## hig Locomotion-related protein Hikaru genki, Drosophila melanogaster

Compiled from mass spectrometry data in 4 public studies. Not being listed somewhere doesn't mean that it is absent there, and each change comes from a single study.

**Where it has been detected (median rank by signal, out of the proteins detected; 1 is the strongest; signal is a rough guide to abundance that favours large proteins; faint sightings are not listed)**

head: #1200 of 5300 (3 studies, 580 to 2500)

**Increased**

brain mitochondria of male Drosophila melanogaster flies | ancestral western diet with exercise vs ancestral western diet alone | 2.8× (n=3)
brain mitochondria of female Drosophila melanogaster flies | ancestral western diet with exercise vs ancestral western diet alone | 3.1× (n=3)